# MSH2 interaction partners in etoposide-treated human MCF7 cells

FLAG-tagged MSH2 was expressed in MCF7 human breast cancer cells, and the cells were treated with etoposide. Partners were purified on anti-FLAG beads and compared with purifications from cells lacking a tagged bait. MSH2 is a mismatch repair protein that pairs with MSH6 (MutSα) or MSH3 (MutSβ) to recognise mispaired or looped-out DNA.

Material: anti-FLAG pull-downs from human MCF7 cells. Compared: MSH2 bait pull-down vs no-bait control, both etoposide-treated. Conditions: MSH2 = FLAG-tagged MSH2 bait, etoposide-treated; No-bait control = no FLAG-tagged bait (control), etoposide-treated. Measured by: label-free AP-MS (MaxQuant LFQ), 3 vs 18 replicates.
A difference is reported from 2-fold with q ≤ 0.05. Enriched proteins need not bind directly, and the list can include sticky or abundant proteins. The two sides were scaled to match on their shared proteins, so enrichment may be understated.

Of 1263 proteins compared, 3 were enriched.

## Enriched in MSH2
gene	description	factor
MSH2	DNA mismatch repair protein Msh2	11000-fold
MSH6	DNA mismatch repair protein Msh6	600-fold

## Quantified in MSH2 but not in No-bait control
gene	description	replicates detected
MSH3	DNA mismatch repair protein Msh3	3/3

Both MutS partners of MSH2, MSH6 and MSH3, are enriched, so the tagged bait forms both MutSα and MutSβ. The MSH2 purifications detect about twice as many proteins overall as the controls, so weaker background differences should be read with care.